# Uncharacterized protein (A0A287IXZ5), Hordeum vulgare

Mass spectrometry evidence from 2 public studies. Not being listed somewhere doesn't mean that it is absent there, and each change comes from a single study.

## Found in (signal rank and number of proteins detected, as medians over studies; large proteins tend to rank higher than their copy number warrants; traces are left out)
• root tip | rank 1200 of 3900 (1 study)
• root | rank 1300 of 1900 (1 study)

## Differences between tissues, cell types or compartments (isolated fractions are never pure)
• shoot vs root, untreated, in Hordeum vulgare: 1.5× higher (n=3)